## UBXN7, UBX domain protein 7, Sus scrofa

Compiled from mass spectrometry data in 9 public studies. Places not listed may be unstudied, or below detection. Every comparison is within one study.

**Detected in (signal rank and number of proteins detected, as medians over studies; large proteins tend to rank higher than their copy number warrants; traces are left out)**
- granulosa cells: rank 1600 of 4300 (1 study)
- pancreatic ductal organoids: rank 2700 of 8300 (1 study)
- anterior pituitary cells: rank 3100 of 6400 (1 study)
- pancreas: rank 3100 of 6500 (2 studies)
- endometrium: rank 3100 of 5100 (1 study)
- lung: rank 3100 of 4600 (1 study)
- liver: rank 3500 of 5600 (1 study)
- pituitary gland: rank 3900 of 6400 (1 study)